# trhO, tRNA uridine(34) hydroxylase in Pseudomonas aeruginosa

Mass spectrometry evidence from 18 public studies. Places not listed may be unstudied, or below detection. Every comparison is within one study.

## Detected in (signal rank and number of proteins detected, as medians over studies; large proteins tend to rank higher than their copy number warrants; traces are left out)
cultured cells (Pseudomonas aeruginosa with Pseudomonas phage phiKZ) — no. 690 of 3000 (2 studies, 680 to 710)
cultured cells (Pseudomonas aeruginosa with Pseudomonas phage WCHPA-P1) — no. 1400 of 3400 (1 study)
cultured cells — no. 1200 of 2500 (14 studies, middle half 870 to 1700)

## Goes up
Pseudomonas aeruginosa UCBPP-PA14 cells in MOPS minimal medium | nutrient-replete growth vs 48 h nitrogen starvation | 17-fold (n=4)

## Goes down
Pseudomonas aeruginosa cultured in LB medium to early stationary phase | oxaborole-resistant mutant 7 vs wild type | 1.5-fold (n=4)
Pseudomonas aeruginosa UCBPP-PA14 cells in MOPS minimal medium | 24 h carbon starvation (after nitrogen starvation) vs 48 h nitrogen starvation | 14-fold (n=4)
Pseudomonas aeruginosa PA14 liquid cultures | 6 h vs 1 h of growth | 3.5-fold (n=4)
Pseudomonas aeruginosa PA14 liquid cultures | 10 h vs 1 h of growth | 4.5-fold (n=4)